## Ubiquitinated proteins labelled by BirA-TRIM3 versus BirA alone in proteasome-inhibited human HEK293T cells

TRIM3 is a RING-type E3 ubiquitin ligase closely related to TRIM2. HEK293T cells co-expressing biotin-acceptor-tagged ubiquitin with either a BirA-TRIM3 fusion or BirA alone were treated with a proteasome inhibitor, so that ubiquitinated proteins are not degraded. Biotinylated proteins were then captured with streptavidin.

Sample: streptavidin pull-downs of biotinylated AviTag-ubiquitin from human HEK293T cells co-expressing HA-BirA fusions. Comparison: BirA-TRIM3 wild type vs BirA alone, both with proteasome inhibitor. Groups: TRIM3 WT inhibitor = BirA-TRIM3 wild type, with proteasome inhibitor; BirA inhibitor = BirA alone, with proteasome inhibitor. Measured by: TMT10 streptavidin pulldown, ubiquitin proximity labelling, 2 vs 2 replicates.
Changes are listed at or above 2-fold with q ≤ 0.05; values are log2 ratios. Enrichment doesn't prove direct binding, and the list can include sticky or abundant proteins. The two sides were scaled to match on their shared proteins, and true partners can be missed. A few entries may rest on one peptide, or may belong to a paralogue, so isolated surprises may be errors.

Of 4802 proteins tested, 1 was enriched.

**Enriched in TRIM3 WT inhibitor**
TRIM3, Tripartite motif-containing protein 3 [O75382]: +1.2, 2/2 agree

TRIM3 itself is clearly enriched, consistent with labelling of the bait, likely through autoubiquitination, even when proteasomal degradation is blocked.